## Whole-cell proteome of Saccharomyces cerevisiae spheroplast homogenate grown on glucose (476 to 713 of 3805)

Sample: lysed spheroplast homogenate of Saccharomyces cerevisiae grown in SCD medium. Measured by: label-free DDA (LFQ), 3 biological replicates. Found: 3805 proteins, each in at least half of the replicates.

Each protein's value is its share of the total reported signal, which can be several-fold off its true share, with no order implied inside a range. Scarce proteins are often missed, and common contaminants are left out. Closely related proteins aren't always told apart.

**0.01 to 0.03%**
- ADE12
- ADE13
- ADE57
- ADH6
- AHA1
- AIM6
- ALO1
- APE2
- ARC35
- ARG4
- ARG7
- ARX1
- ASP1
- ATP12
- ATP17
- ATP3
- ATP7
- BGL2
- BOI1
- BRX1
- CAF20
- CBR1
- CCT3
- CCT4
- CCT5
- CCT6
- CCT7
- CCT8
- CCW14
- CDC3
- CIC1
- CIT1
- CLC1
- CLU1
- COX12
- COX2
- COX6
- CPR5
- CPS1
- CRP1
- CUP1-2/CUP1-1
- CWH41
- DAK1
- DBP3
- DEF1
- DYS1
- EBP2
- EFM5
- EHT1
- ELO3
- EMG1
- EMP24
- ERB1
- ERG1
- ERG25
- ERG3
- ERG4
- ERP1
- ERP2
- ERV14
- ERV25
- ESS1
- ETT1
- FAA1
- FAA4
- GCN1
- GFA1
- GGC1
- GLC7
- GLR1
- GLT1
- GPD1
- GRX1
- GRX2
- GSF2
- HAS1
- HCH1
- HEF3
- HEM1
- HEM2
- HIS7
- HMF1
- HMT1
- HOF1
- HOM3
- HPT1
- HRP1
- HSP104
- HXT3
- HYR1
- IDH1
- IDI1
- IDP3/IDP2
- IMO32
- IST2
- KAP95
- KRE33
- LPD1
- LSC1
- LYS12
- LYS2
- LYS20
- LYS9
- MAE1
- MCM5
- MDH3
- MET5
- MGE1
- MIS1
- MNP1
- MRI1
- MRPS5
- NAP1
- NCE102
- NEW1
- NHP6A
- NOP10
- NOP12
- NOP15
- NOP7
- NPT1
- NUG1
- OAC1
- OLE1
- OST1
- PAA1
- PDX3
- PEP4
- PET10
- PEX11
- PGA2
- PGM1
- PIR1
- PMT1
- PMT2
- PNC1
- POB3
- POL30
- PRE10
- PRE4
- PRE5
- PRE6
- PRE9
- PRS1
- PRS3
- PYC1
- QCR7
- RAS2
- RET2
- RFT1
- RIB3
- RIO1
- RIP1
- RNQ1
- RPA135
- RPA190
- RPA34
- RPC19
- RPE1
- RPN10
- RPT1
- RPT5
- RRB1
- RRP12
- RRP5
- RVB1
- SAC1
- SAC6
- SAM4
- SEC21
- SEC24
- SEC26
- SEC27
- SEC31
- SEC63
- SER1
- SER3
- SIT4
- SOD2
- SOL3
- SPF1
- SRP40
- SRV2
- SSH1
- SSO2
- STE24
- TAF9
- TCB1
- TDA3
- THI7/THI72
- TIF4631
- TIM10
- TIM11
- TIM23
- TMA22
- TMA7
- TOM5
- TOM70
- TPA1
- TRL1
- TRM112
- TRP2
- TRP3
- TSC13
- TUB1
- TUB2
- TY1B-JR2
- TY2B-C
- UBA1
- UBR2
- URA4
- URB1
- UTP4
- UTR2
- VAC8
- VMA5
- VMA8
- WRS1
- WTM1
- YAR1
- YBT1
- YER156C
- YGL114W
- YGR054W
- YGR126W
- YIP3
- YKT6
- YLR413W
- YNL134C
- YNL247W
- YNR021W
- YPK3
- YPL225W
- YPR1
- YPT32
- YPT7
- ZPR1
- ZWF1